# Sus scrofa Kininogen 1 (KNG1)

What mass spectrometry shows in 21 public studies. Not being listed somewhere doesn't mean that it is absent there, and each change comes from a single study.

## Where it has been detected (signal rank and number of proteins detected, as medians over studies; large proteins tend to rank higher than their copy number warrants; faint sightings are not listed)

  blood plasma	rank 45 of 1000 (1 study)
  cerebrospinal fluid	rank 74 of 740 (1 study)
  blood serum	rank 78 of 320 (1 study)
  lung upper lobe	rank 390 of 2900 (1 study)
  breast	rank 360 of 2200 (1 study)
  stomach pylorus	rank 580 of 3000 (1 study)
  right atrium	rank 760 of 5200 (1 study)
  lung	rank 850 of 6100 (1 study)
  pituitary gland	rank 880 of 6400 (1 study)
  lung lower lobe	rank 700 of 3200 (1 study)
  left ventricle	rank 1000 of 5000 (1 study)
  right ventricle	rank 1100 of 5000 (1 study)
  left atrium	rank 1200 of 5200 (1 study)
  vocal fold	rank 820 of 1600 (1 study)
  artery	rank 970 of 2100 (1 study)
  pancreas	rank 1800 of 6500 (2 studies, 840 to 2800)
  small intestine submucosa	rank 850 of 1300 (1 study)
  longissimus dorsi muscle	rank 1800 of 5100 (1 study)
  heart left ventricle	rank 1600 of 3500 (1 study)
  skeletal muscle	rank 1600 of 3000 (1 study)
  lung	rank 2100 of 4600 (1 study)
  distal colon	rank 1900 of 3200 (1 study)
  liver	rank 2700 of 5600 (1 study)
  granulosa cells	rank 2900 of 4300 (1 study)
  endometrium	rank 3200 of 5100 (1 study)

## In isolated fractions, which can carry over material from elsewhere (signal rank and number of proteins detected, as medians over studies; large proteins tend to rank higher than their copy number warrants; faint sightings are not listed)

  blood plasma, depleted of abundant proteins	rank 59 of 1100 (1 study)
  blood serum, depleted of abundant proteins	rank 54 of 390 (1 study)
  artery, decellularized extracellular matrix	rank 660 of 2400 (1 study)

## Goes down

  abdominal sepsis with early APRV vs sham laparotomy [blood plasma of female Yorkshire pigs depleted of abundant proteins, 36 h into the experiment]: 2× (n=4)